**wbpM (Polysaccharide biosynthesis protein), Pseudomonas putida**

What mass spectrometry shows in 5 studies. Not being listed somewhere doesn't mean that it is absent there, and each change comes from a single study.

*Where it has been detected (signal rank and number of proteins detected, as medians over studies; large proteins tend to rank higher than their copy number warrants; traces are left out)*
cultured cells  #1300 of 2100 (3 studies, 1200 to 1700)

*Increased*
Pseudomonas putida KT2440 engineered strain 2595 | 48 h vs 8 h in deepwell plates | 1.9× (n=3)
Pseudomonas putida KT2440 engineered strain 2595 | 48 h vs 8 h in tubes | 2.3× (n=3)
Pseudomonas putida KT2440 CRISPRi strains engineered for isoprenol production | CRISPRi PP_0812+PP_0813+PP_0814 vs control strain | 3.3× (n=3)

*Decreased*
Pseudomonas putida KT2440 CRISPRi strains engineered for isoprenol production | CRISPRi PP_0814+PP_0815+PP_1506 vs control strain | quantified only in control (n=3)